## DDX50 RNA helicase, Sus scrofa

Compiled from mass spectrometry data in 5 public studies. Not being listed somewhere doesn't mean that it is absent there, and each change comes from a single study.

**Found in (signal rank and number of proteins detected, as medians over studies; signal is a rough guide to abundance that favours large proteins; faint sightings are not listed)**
• stomach fundus	no. 1000 of 2400 (1 study)
• ileum	no. 1200 of 3300 (1 study)
• granulosa cells	no. 1700 of 3700 (2 studies, 1100 to 2300)
• pancreatic ductal organoids	no. 4100 of 8300 (1 study)
• pancreas	no. 4700 of 6900 (1 study)